# SYNRG, Synergin gamma in Canis lupus

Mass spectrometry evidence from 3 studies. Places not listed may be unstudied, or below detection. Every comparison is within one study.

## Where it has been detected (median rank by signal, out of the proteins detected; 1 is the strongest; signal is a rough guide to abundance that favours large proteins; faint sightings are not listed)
* endothelial colony-forming cells [no. 5000 of 7200 (1 study)]

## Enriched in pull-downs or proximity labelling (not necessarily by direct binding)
* OSBP-TurboID vs wild-type cells without TurboID [streptavidin pull-downs from canine MDCK cells stably expressing OSBP-TurboID-HA vs streptavidin pull-downs from wild-type canine MDCK cells without TurboID]: quantified only in DMSO (n=3)
* Pals1-APEX2-EGFP with H2O2 (0 min) vs no-peroxide control [streptavidin pull-downs of APEX2 proximity-labelled proteins from MDCK-II cells]: quantified only in Pals1 0 min (n=3)